Title: Chlorocebus sabaeus Aminoacyl tRNA synthetase complex interacting multifunctional protein 2 (AIMP2) [A0A0D9RYS4]

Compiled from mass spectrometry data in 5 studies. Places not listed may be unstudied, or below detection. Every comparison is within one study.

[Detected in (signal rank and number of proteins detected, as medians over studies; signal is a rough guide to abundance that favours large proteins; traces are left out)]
  COS-7 cells | no. 880 of 7900 (1 study)
  Vero E6 cells (Chlorocebus sabaeus with Severe acute respiratory syndrome coronavirus 2) | no. 1100 of 4300 (4 studies, 610 to 1800)
  Vero E6 cells | no. 1600 of 5100 (2 studies, 1500 to 1700)